FDH (3-ketoacyl-CoA synthase 10) in Arabidopsis thaliana [Q570B4]

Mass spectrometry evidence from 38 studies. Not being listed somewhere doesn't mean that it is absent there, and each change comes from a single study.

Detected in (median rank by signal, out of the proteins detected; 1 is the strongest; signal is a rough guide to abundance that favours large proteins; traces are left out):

- leaf epidermis [#410 of 3700 (1 study)]
- leaf epidermis (Arabidopsis thaliana with Fusarium graminearum) [#460 of 3600 (1 study)]
- embryo [#570 of 1900 (1 study)]
- rosette [#1200 of 3800 (3 studies, 800 to 2400)]
- seedling [#1400 of 3800 (11 studies, middle half 930 to 1700)]
- shoot [#1700 of 4400 (5 studies, 700 to 2000)]
- leaf [#1700 of 3100 (5 studies, 930 to 1700)]
- whole plant [#2300 of 4600 (5 studies, 600 to 2900)]
- root [#2800 of 4800 (1 study)]

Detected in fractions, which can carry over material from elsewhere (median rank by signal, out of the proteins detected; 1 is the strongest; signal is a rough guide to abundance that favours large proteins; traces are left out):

- inflorescence, nuclei-enriched extract [#230 of 3200 (1 study)]
- leaf, ammonium sulfate fraction [#390 of 1300 (1 study)]

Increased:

- roots of Arabidopsis thaliana seedlings; G. diazotrophicus PAL5 volatiles (21 days) vs no volatiles: 1.6× (n=3)
- seeds of Arabidopsis thaliana accession Col-0; imbibed (48 h) vs freshly harvested seeds, polysomal fraction: 29× (n=3)
- 3-day-old Arabidopsis thaliana seedlings; heterozygous uS10c deletion vs wild type: 1.8× (n=3)

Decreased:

- seeds of Arabidopsis thaliana accession Cvi-0 vs seeds of Arabidopsis thaliana accession Col-0; Cvi-0 vs Col-0, imbibed seeds, monosomal fraction: 8.1× (n=3)
- seeds of Arabidopsis thaliana accession Cvi-0 vs seeds of Arabidopsis thaliana accession Col-0; Cvi-0 vs Col-0, imbibed seeds, polysomal fraction: 12× (n=3)
- whole Arabidopsis thaliana plants; var1-1 mutant vs wild type, under cold stress at 12 °C: 4.1× (n=3)
- Arabidopsis thaliana Col-0 plants; carbon starvation vs control with carbon: quantified only in control (n=4)
- Arabidopsis thaliana Col-0 plants; nitrogen starvation vs control with nitrogen: 4.8× (n=4)
- Arabidopsis thaliana plants; carbon starvation vs control with carbon, in atg5 knockout: quantified only in atg5 control (n=4)
- Arabidopsis thaliana plants; nitrogen starvation vs control with nitrogen, in atg5 knockout: 6.9× (n=4); this study has 3 more such comparisons

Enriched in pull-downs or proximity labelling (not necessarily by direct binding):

- streptavidin pull-downs of biotinylated proteins from 4-day-old Arabidopsis thaliana seedlings; PNET1-TurboID pull-down vs wild type: 7.6× (n=2)
- anti-GFP pull-downs from three-week-old Arabidopsis thaliana plants; SWP73B-YFP pull-down vs YFP-only control: 2.1× (n=6)
- anti-GFP pull-downs from three-week-old Arabidopsis thaliana plants; SWP73A-YFP pull-down vs YFP-only control: 2.5× (n=6)
- click-enriched newly synthesized proteins from Arabidopsis thaliana seedlings; AHA-labelled click enrichment vs no-AHA control: 3.7× (n=4)

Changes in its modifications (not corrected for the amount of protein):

- K189 ubiquitination (K-ε-GG) (Q570B4): 10-day-old Arabidopsis thaliana seedlings; dexamethasone (10 µM, 6 h, VND7 induction) vs mock, in VND7-VP16-GR line: 1.9× lower (n=4)
- K499 ubiquitination (K-ε-GG) (Q570B4): 10-day-old Arabidopsis thaliana seedlings; dexamethasone (10 µM, 6 h, VND7 induction) vs mock, in VND7-VP16-GR line: quantified only in VND7 DEX (n=4)